# dppA (Dipeptide transport protein), Klebsiella pneumoniae

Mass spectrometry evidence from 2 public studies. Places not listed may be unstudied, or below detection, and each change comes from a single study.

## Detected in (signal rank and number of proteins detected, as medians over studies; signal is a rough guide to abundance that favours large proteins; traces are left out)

• cultured cells: #480 of 1900 (2 studies)

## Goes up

• PaDBS1R1-resistant Klebsiella pneumoniae grown in LB medium vs PaDBS1R1-sensitive Klebsiella pneumoniae grown in LB medium; resistant vs sensitive strain, both grown with 5.8 µmol/L PaDBS1R1: 3.9x (n=3)

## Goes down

• PaDBS1R1-sensitive Klebsiella pneumoniae grown in LB medium; PaDBS1R1 (5.8 µmol/L) vs untreated, in sensitive strain: 2.8x (n=3)